**Flavobacterium johnsoniae thrS, Threonine--tRNA ligase**

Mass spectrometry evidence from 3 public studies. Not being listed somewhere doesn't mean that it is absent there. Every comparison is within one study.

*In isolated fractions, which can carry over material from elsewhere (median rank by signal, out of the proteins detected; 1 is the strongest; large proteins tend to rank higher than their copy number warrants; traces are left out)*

cultured cells, soluble fraction	#91 of 2400 (1 study)
cultured cells, culture medium	#130 of 1200 (1 study)
cultured cells, membranes	#340 of 1700 (2 studies, 260 to 420)
cultured cells, outer membrane	#420 of 1800 (1 study)